# VIT_15s0045g00380 Non-specific phospholipase C3 in Vitis vinifera [F6I1D6]

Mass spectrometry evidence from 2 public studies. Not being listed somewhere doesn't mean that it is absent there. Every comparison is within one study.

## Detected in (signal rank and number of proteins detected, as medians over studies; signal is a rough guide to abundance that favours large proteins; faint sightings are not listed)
berry skin  no. 480 of 940 (1 study)
leaf petiole (Vitis vinifera with Grapevine red blotch virus)  no. 2400 of 4000 (1 study)
leaf petiole  no. 2600 of 3900 (1 study)